Ovis aries JEQ12_013635 (14-3-3 protein theta)

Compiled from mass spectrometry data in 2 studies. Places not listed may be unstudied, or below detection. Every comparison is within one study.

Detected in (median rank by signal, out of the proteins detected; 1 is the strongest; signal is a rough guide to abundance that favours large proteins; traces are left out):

liver | rank 770 of 4800 (1 study)

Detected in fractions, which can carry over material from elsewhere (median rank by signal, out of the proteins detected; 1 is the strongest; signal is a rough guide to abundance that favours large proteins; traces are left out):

amniotic epithelial cells, culture medium | rank 400 of 2400 (1 study)
amniotic epithelial cells, microvesicle-depleted culture medium | rank 560 of 2100 (1 study)